**PA14_62410 – PhzF family phenazine biosynthesis protein in Pseudomonas aeruginosa**

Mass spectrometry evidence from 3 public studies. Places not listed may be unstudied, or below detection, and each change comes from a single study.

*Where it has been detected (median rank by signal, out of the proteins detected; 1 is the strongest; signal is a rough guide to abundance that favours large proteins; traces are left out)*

- pellicle biofilm: no. 310 of 1800 (1 study)
- cultured cells: no. 1900 of 2800 (3 studies, 1200 to 2400)

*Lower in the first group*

- nutrient-replete growth vs 48 h nitrogen starvation [Pseudomonas aeruginosa UCBPP-PA14 cells in MOPS minimal medium]: 2.4x (n=4)